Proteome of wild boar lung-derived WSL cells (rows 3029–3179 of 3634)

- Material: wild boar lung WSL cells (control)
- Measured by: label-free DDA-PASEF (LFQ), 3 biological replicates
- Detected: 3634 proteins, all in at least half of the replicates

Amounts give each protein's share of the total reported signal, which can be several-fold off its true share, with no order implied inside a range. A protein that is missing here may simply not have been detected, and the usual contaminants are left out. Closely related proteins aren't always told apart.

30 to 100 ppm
- ENSSSCG00000000195 peripherin - VGNC Symbol VGNC:91847 (ENSSSCP00000000206)
- ENSSSCG00000000599 deoxyribose-phosphate aldolase - VGNC Symbol VGNC:87260 (ENSSSCP00000000629)
- ENSSSCG00000000927 transmembrane O-mannosyltransferase targeting cadherins 3 - VGNC Symbol VGNC:94243 (ENSSSCP00000000990)
- ENSSSCG00000002372 YLP motif containing 1 - VGNC Symbol VGNC:95034 (ENSSSCP00000002569)
- ENSSSCG00000003644 four and a half LIM domains 3 - VGNC Symbol VGNC:88129 (ENSSSCP00000003949)
- ENSSSCG00000003791 serine and arginine rich splicing factor 11 - VGNC Symbol VGNC:93473 (ENSSSCP00000004101)
- ENSSSCG00000004314 peptidase M20 domain containing 2 - VGNC Symbol VGNC:91586 (ENSSSCP00000004658)
- ENSSSCG00000004541 ferrochelatase - VGNC Symbol VGNC:88081 (ENSSSCP00000004896)
- ENSSSCG00000005983 ATPase family AAA domain containing 2 - VGNC Symbol VGNC:85599 (ENSSSCP00000006391)
- ENSSSCG00000006093 NADH:ubiquinone oxidoreductase complex assembly factor 6 - VGNC Symbol VGNC:90642 (ENSSSCP00000006504)
- ENSSSCG00000006783 DEAD-box helicase 20 - VGNC Symbol VGNC:87214 (ENSSSCP00000007235)
- ENSSSCG00000006845 syntaxin binding protein 3 - HGNC:11446 (ENSSSCP00000007301)
- ENSSSCG00000006940 cellular communication network factor 1 - VGNC Symbol VGNC:86344 (ENSSSCP00000007401)
- ENSSSCG00000007979 LUC7 like - VGNC Symbol VGNC:89893 (ENSSSCP00000008518)
- ENSSSCG00000035836 descr. not available (ENSSSCP00000010737)
- ENSSSCG00000010175 glyceronephosphate O-acyltransferase - VGNC Symbol VGNC:88543 (ENSSSCP00000010852)
- ENSSSCG00000010467 B-TFIID TATA-box binding protein associated factor 1 - VGNC Symbol VGNC:85899 (ENSSSCP00000011156)
- ENSSSCG00000010523 4-hydroxy-2-oxoglutarate aldolase 1 - VGNC Symbol VGNC:88927 (ENSSSCP00000011212)
- ENSSSCG00000010681 sideroflexin 4 - VGNC Symbol VGNC:92786 (ENSSSCP00000011380)
- ENSSSCG00000010773 tubulin gamma complex associated protein 2 - VGNC Symbol VGNC:94584 (ENSSSCP00000011485)
- ENSSSCG00000011417 DDB1 and CUL4 associated factor 1 - VGNC Symbol VGNC:87172 (ENSSSCP00000012171)
- ENSSSCG00000011470 abhydrolase domain containing 6 acylglycerol lipase - VGNC Symbol VGNC:84982 (ENSSSCP00000012223)
- ENSSSCG00000013463 LSM7 homolog U6 small nuclear RNA and mRNA degradation associated - VGNC Symbol VGNC:89876 (ENSSSCP00000014311)
- ENSSSCG00000013639 solute carrier family 44 member 2 - VGNC Symbol VGNC:100862 (ENSSSCP00000014493)
- ENSSSCG00000015776 RWD domain containing 4 - VGNC Symbol VGNC:96022 (ENSSSCP00000016716)
- ENSSSCG00000016543 exocyst complex component 4 - VGNC Symbol VGNC:87830 (ENSSSCP00000017529)
- ENSSSCG00000016577 ATPase H+ transporting V1 subunit F - VGNC Symbol VGNC:85676 (ENSSSCP00000017561)
- ENSSSCG00000016674 MINDY lysine 48 deubiquitinase 4 - VGNC Symbol VGNC:90232 (ENSSSCP00000017662)
- ENSSSCG00000017429 prolyl 3-hydroxylase family member 4 (inactive) - VGNC Symbol VGNC:99025 (ENSSSCP00000018470)
- ENSSSCG00000017928 chromosome 17 open reading frame 49 - HGNC:28737 (ENSSSCP00000018993)
- ENSSSCG00000017955 mannose-P-dolichol utilization defect 1 - NCBI gene (formerly Entrezgene) 733696 (ENSSSCP00000019021)
- ENSSSCG00000038587 crooked neck pre-mRNA splicing factor 1 - VGNC Symbol VGNC:95654 (ENSSSCP00000020449)
- ENSSSCG00000026264 heat shock protein family B (small) member 11 - VGNC Symbol VGNC:96627 (ENSSSCP00000021227)
- ENSSSCG00000030108 zinc finger NFX1-type containing 1 - VGNC Symbol VGNC:96210 (ENSSSCP00000021488)
- ENSSSCG00000026969 KRAS proto-onco GTPase - VGNC Symbol VGNC:89569 (ENSSSCP00000021836)
- ENSSSCG00000022306 rhophilin associated tail protein 1 like - VGNC Symbol VGNC:92406 (ENSSSCP00000022077)
- ENSSSCG00000008282 WD repeat domain 54 - VGNC Symbol VGNC:94928 (ENSSSCP00000024214)
- ENSSSCG00000030507 survival motor neuron domain containing 1 - VGNC Symbol VGNC:93257 (ENSSSCP00000026180)
- ENSSSCG00000022915 DEAD-box helicase 27 - HGNC:15837 (ENSSSCP00000026188)
- ENSSSCG00000028632 of 1 Hsap:C1GALT1 specific chaperone 1 - HGNC:24338 (ENSSSCP00000027074)
- ENSSSCG00000021973 glutathione peroxidase 8 (putative) - HGNC:33100 (ENSSSCP00000027275)
- ENSSSCG00000028359 bone marrow stromal cell antigen 1 - VGNC Symbol VGNC:85896 (ENSSSCP00000029334)
- ENSSSCG00000027342 bromodomain adjacent to zinc finger domain 1B - VGNC Symbol VGNC:85762 (ENSSSCP00000031302)
- ENSSSCG00000000458 MON2 homolog regulator of endosome-to-Golgi trafficking - VGNC Symbol VGNC:90301 (ENSSSCP00000031380)
- ENSSSCG00000034854 SEC16 homolog A endoplasmic reticulum export factor - VGNC Symbol VGNC:92671 (ENSSSCP00000031629)
- ENSSSCG00000006893 BCAR3 adaptor protein NSP family member - VGNC Symbol VGNC:85771 (ENSSSCP00000032049)
- ENSSSCG00000012400 sorting nexin 12 - VGNC Symbol VGNC:93305 (ENSSSCP00000032076)
- ENSSSCG00000011071 threonine synthase like 1 - VGNC Symbol VGNC:96116 (ENSSSCP00000032439)
- ENSSSCG00000033155 transmembrane protein 30A - VGNC Symbol VGNC:94170 (ENSSSCP00000039221)
- ENSSSCG00000032959 of 1 Hsap:L antigen family member 3 - HGNC:26058 (ENSSSCP00000039799)
- ENSSSCG00000031076 mitogen-activated protein kinase 7 - VGNC Symbol VGNC:90005 (ENSSSCP00000039950)
- ENSSSCG00000006337 hydroxysteroid 17-beta dehydrogenase 7 - VGNC Symbol VGNC:88988 (ENSSSCP00000041234)
- ENSSSCG00000026004 methionine sulfoxide reductase B3 - VGNC Symbol VGNC:90427 (ENSSSCP00000041639)
- ENSSSCG00000031125 adenosine monophosphate deaminase 2 - VGNC Symbol VGNC:85287 (ENSSSCP00000041654)
- ENSSSCG00000033727 glutathione peroxidase 1 - VGNC Symbol VGNC:88652 (ENSSSCP00000042853)
- ENSSSCG00000013659 DNA methyltransferase 1 - VGNC Symbol VGNC:87383 (ENSSSCP00000043912)
- ENSSSCG00000028157 caspase 8 - VGNC Symbol VGNC:95639 (ENSSSCP00000044241)
- ENSSSCG00000005030 nidogen 2 - VGNC Symbol VGNC:90743 (ENSSSCP00000044524)
- ENSSSCG00000027902 zinc metallopeptidase STE24 - VGNC Symbol VGNC:95180 (ENSSSCP00000044628)
- ENSSSCG00000047247 DNA replication and sister chromatid cohesion 1 - HGNC:24453 (ENSSSCP00000045039)
- ENSSSCG00000003600 tubulointerstitial nephritis antigen like 1 - VGNC Symbol VGNC:93999 (ENSSSCP00000045562)
- ENSSSCG00000036568 multivesicular body subunit 12A - VGNC Symbol VGNC:90487 (ENSSSCP00000045741)
- ENSSSCG00000024052 glutathione peroxidase 4 - VGNC Symbol VGNC:99753 (ENSSSCP00000046912)
- ENSSSCG00000006894 formin binding protein 1 like - VGNC Symbol VGNC:88179 (ENSSSCP00000047881)
- ENSSSCG00000040528 tetratricopeptide repeat domain 1 - HGNC:12391 (ENSSSCP00000048159)
- ENSSSCG00000017745 UTP6 small subunit processome component - HGNC:18279 (ENSSSCP00000049335)
- ENSSSCG00000034725 ubiquitin conjugating enzyme E2 R2 - VGNC Symbol VGNC:95924 (ENSSSCP00000050201)
- ENSSSCG00000013990 guanylate kinase 1 - VGNC Symbol VGNC:99754 (ENSSSCP00000050663)
- ENSSSCG00000004592 SAFB like transcription modulator - VGNC Symbol VGNC:93213 (ENSSSCP00000052326)
- ENSSSCG00000006540 PBX homeobox interacting protein 1 - HGNC:21199 (ENSSSCP00000056809)
- ENSSSCG00000000860 nucleoporin 37 - VGNC Symbol VGNC:90980 (ENSSSCP00000056920)
- ENSSSCG00000032931 cadherin 6 - HGNC:1765 (ENSSSCP00000057280)
- ENSSSCG00000002952 Yip1 interacting factor homolog B membrane trafficking protein - VGNC Symbol VGNC:95026 (ENSSSCP00000057333)
- ENSSSCG00000040682 mitogen-activated protein kinase 3 - VGNC Symbol VGNC:90003 (ENSSSCP00000057520)
- ENSSSCG00000014961 CWC15 spliceosome associated protein homolog - VGNC Symbol VGNC:87095 (ENSSSCP00000059144)
- ENSSSCG00000016409 ubiquitin protein ligase E3C - VGNC Symbol VGNC:94654 (ENSSSCP00000060777)
- ENSSSCG00000005056 DLG associated protein 5 - VGNC Symbol VGNC:87332 (ENSSSCP00000060899)
- ENSSSCG00000012424 ATP binding cassette subfamily B member 7 - VGNC Symbol VGNC:97855 (ENSSSCP00000061996)
- ENSSSCG00000016061 myosin IB - VGNC Symbol VGNC:96429 (ENSSSCP00000062278)
- ENSSSCG00000008113 mitochondrial ribosomal protein S5 - VGNC Symbol VGNC:90398 (ENSSSCP00000062592)
- ENSSSCG00000006926 ral transcription factor IIB - VGNC Symbol VGNC:88731 (ENSSSCP00000062652)
- ENSSSCG00000011194 ankyrin repeat domain 28 - VGNC Symbol VGNC:85331 (ENSSSCP00000063597)
- ENSSSCG00000046466 N-acetyl-alpha-glucosaminidase - HGNC:7632 (ENSSSCP00000063969)
- ENSSSCG00000000994 GDP-mannose 4 6-dehydratase - VGNC Symbol VGNC:88507 (ENSSSCP00000064141)
- ENSSSCG00000033257 leucine zipper and CTNNBIP1 domain containing - VGNC Symbol VGNC:89925 (ENSSSCP00000064316)
- ENSSSCG00000038731 syntaxin 18 - VGNC Symbol VGNC:93588 (ENSSSCP00000066587)
- ENSSSCG00000006052 frizzled class receptor 6 - VGNC Symbol VGNC:88283 (ENSSSCP00000068399)
- ENSSSCG00000014811 inositol polyphosphate phosphatase like 1 - VGNC Symbol VGNC:89148 (ENSSSCP00000069131)
- ENSSSCG00000016339 ILK associated serine/threonine phosphatase - VGNC Symbol VGNC:95645 (ENSSSCP00000069301)
- ENSSSCG00000025440 elongin A - VGNC Symbol VGNC:97048 (ENSSSCP00000069367)
- ENSSSCG00000009556 cullin 4A - VGNC Symbol VGNC:87088 (ENSSSCP00000070119)
- ENSSSCG00000013838 A-kinase anchoring protein 8 like - VGNC Symbol VGNC:85224 (ENSSSCP00000070279)
- ENSSSCG00000039372 ER membrane protein complex subunit 10 - VGNC Symbol VGNC:87669 (ENSSSCP00000070393)
- ENSSSCG00000025618 transporter 1 ATP binding cassette subfamily B member - VGNC Symbol VGNC:98358 (ENSSSCP00000071230)
- ENSSSCG00000016781 trio Rho guanine nucleotide exchange factor - VGNC Symbol VGNC:94435 (ENSSSCP00000072559)
- ENSSSCG00000008681 negative elongation factor complex member A - VGNC Symbol VGNC:90680 (ENSSSCP00000073091)
- ENSSSCG00000006624 selenium binding protein 1 - VGNC Symbol VGNC:92689 (ENSSSCP00000073406)
- ENSSSCG00000044155 descr. not available (ENSSSCP00000073828)
- ENSSSCG00000004747 RTF1 homolog Paf1/RNA polymerase II complex component - VGNC Symbol VGNC:92493 (ENSSSCP00000073870)
- Propionyl-CoA carboxylase beta chain, mitochondrial (PCCB)

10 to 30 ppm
- ENSSSCG00000001476 hydroxysteroid 17-beta dehydrogenase 8 - VGNC Symbol VGNC:88989 (ENSSSCP00000001605)
- ENSSSCG00000002753 NIN1 (RPN12) binding - VGNC Symbol VGNC:96629 (ENSSSCP00000002971)
- ENSSSCG00000002802 GINS complex subunit 3 - VGNC Symbol VGNC:88452 (ENSSSCP00000003022)
- ENSSSCG00000004342 NADH:ubiquinone oxidoreductase complex assembly factor 4 - VGNC Symbol VGNC:90641 (ENSSSCP00000004685)
- ENSSSCG00000006691 RNA polymerase III subunit C - VGNC Symbol VGNC:91655 (ENSSSCP00000007135)
- ENSSSCG00000008300 STAM binding protein - VGNC Symbol VGNC:93526 (ENSSSCP00000008862)
- ENSSSCG00000010555 hypoxia inducible factor 1 subunit alpha inhibitor - VGNC Symbol VGNC:98033 (ENSSSCP00000011245)
- ENSSSCG00000011104 cullin 2 - VGNC Symbol VGNC:96090 (ENSSSCP00000011841)
- ENSSSCG00000011560 cysteine rich with EGF like domains 1 - VGNC Symbol VGNC:86991 (ENSSSCP00000012319)
- ENSSSCG00000014121 zinc finger FYVE-type containing 16 - VGNC Symbol VGNC:95157 (ENSSSCP00000015016)
- ENSSSCG00000015107 VPS11 core subunit of CORVET and HOPS complexes - VGNC Symbol VGNC:94837 (ENSSSCP00000016030)
- ENSSSCG00000017553 lysine acetyltransferase 7 - VGNC Symbol VGNC:89307 (ENSSSCP00000018601)
- ENSSSCG00000027681 zinc finger RNA binding protein - VGNC Symbol VGNC:95154 (ENSSSCP00000019197)
- ENSSSCG00000024770 DNA ligase 3 - VGNC Symbol VGNC:89721 (ENSSSCP00000019628)
- ENSSSCG00000024895 golgi associated gamma adaptin ear containing ARF binding protein 1 - VGNC Symbol VGNC:88431 (ENSSSCP00000020301)
- ENSSSCG00000024780 zinc finger AN1-type containing 1 - VGNC Symbol VGNC:95133 (ENSSSCP00000020876)
- ENSSSCG00000026301 RAP2C member of RAS onco family - VGNC Symbol VGNC:92090 (ENSSSCP00000023405)
- ENSSSCG00000010484 NOC3 like DNA replication regulator - VGNC Symbol VGNC:90808 (ENSSSCP00000024314)
- ENSSSCG00000017156 alpha glucosidase - VGNC Symbol VGNC:88293 (ENSSSCP00000026398)
- ENSSSCG00000024096 receptor interacting serine/threonine kinase 2 - VGNC Symbol VGNC:98848 (ENSSSCP00000028599)
- ENSSSCG00000012787 L1 cell adhesion molecule - HGNC:6470 (ENSSSCP00000029257)
- ENSSSCG00000008395 VRK serine/threonine kinase 2 - HGNC:12719 (ENSSSCP00000031825)
- ENSSSCG00000006873 ferric chelate reductase 1 - VGNC Symbol VGNC:88244 (ENSSSCP00000032211)
- ENSSSCG00000032408 caspase 7 - VGNC Symbol VGNC:86203 (ENSSSCP00000032262)
- ENSSSCG00000004237 serine incorporator 1 - VGNC Symbol VGNC:92728 (ENSSSCP00000034307)
- ENSSSCG00000005424 nipsnap homolog 3A - HGNC:23619 (ENSSSCP00000036079)
- ENSSSCG00000004276 small ArfGAP 1 - VGNC Symbol VGNC:93223 (ENSSSCP00000036579)
- ENSSSCG00000025766 solute carrier family 10 member 3 - VGNC Symbol VGNC:92916 (ENSSSCP00000037970)
- ENSSSCG00000015310 A-kinase anchoring protein 9 - VGNC Symbol VGNC:85225 (ENSSSCP00000039020)
- ENSSSCG00000036887 caseinolytic mitochondrial matrix peptidase chaperone subunit B - VGNC Symbol VGNC:86776 (ENSSSCP00000040881)
- ENSSSCG00000002505 poly(A) polymerase alpha - HGNC:14981 (ENSSSCP00000041384)
- ENSSSCG00000004358 activating signal cointegrator 1 complex subunit 3 - VGNC Symbol VGNC:85571 (ENSSSCP00000042651)
- ENSSSCG00000040163 quiescin sulfhydryl oxidase 2 - VGNC Symbol VGNC:92034 (ENSSSCP00000046391)
- ENSSSCG00000029094 phosphoinositide-3-kinase regulatory subunit 4 - VGNC Symbol VGNC:91446 (ENSSSCP00000055014)
- ENSSSCG00000031098 debranching RNA lariats 1 - VGNC Symbol VGNC:87168 (ENSSSCP00000056429)
- ENSSSCG00000040657 striatin 3 - VGNC Symbol VGNC:93579 (ENSSSCP00000058051)
- ENSSSCG00000017693 apoptosis antagonizing transcription factor - VGNC Symbol VGNC:84945 (ENSSSCP00000059662)
- ENSSSCG00000024614 intersectin 1 - HGNC:6183 (ENSSSCP00000060719)
- ENSSSCG00000008635 nucleolar protein 10 - VGNC Symbol VGNC:90813 (ENSSSCP00000061271)
- ENSSSCG00000015888 RNA binding motif single stranded interacting protein 1 - VGNC Symbol VGNC:96534 (ENSSSCP00000061639)
- ENSSSCG00000003461 regulator of solute carriers 1 - VGNC Symbol VGNC:92475 (ENSSSCP00000063844)
- ENSSSCG00000038089 collagen type XVIII alpha 1 chain - VGNC Symbol VGNC:86869 (ENSSSCP00000065599)
- ENSSSCG00000007438 nuclear receptor coactivator 5 - VGNC Symbol VGNC:95702 (ENSSSCP00000066470)
- ENSSSCG00000004146 RALBP1 associated Eps domain containing 1 - VGNC Symbol VGNC:92213 (ENSSSCP00000066652)
- ENSSSCG00000038453 synaptopodin - VGNC Symbol VGNC:93671 (ENSSSCP00000069253)
- ENSSSCG00000043781 ras homolog family member B - NCBI gene (formerly Entrezgene) 100144503 (ENSSSCP00000069510)
- ENSSSCG00000030177 EBNA1 binding protein 2 - VGNC Symbol VGNC:87528 (ENSSSCP00000072357)
- ENSSSCG00000012620 NFKB repressing factor - VGNC Symbol VGNC:90764 (ENSSSCP00000072521)
- ENSSSCG00000005194 protein tyrosine phosphatase receptor type D - HGNC:9668 (ENSSSCP00000072648)
- ENSSSCG00000000199 spermatogenesis associated serine rich 2 - HGNC:18650 (ENSSSCP00000073583)
- ENSSSCG00000001418 neuraminidase 1 - VGNC Symbol VGNC:90692 (ENSSSCP00000074519)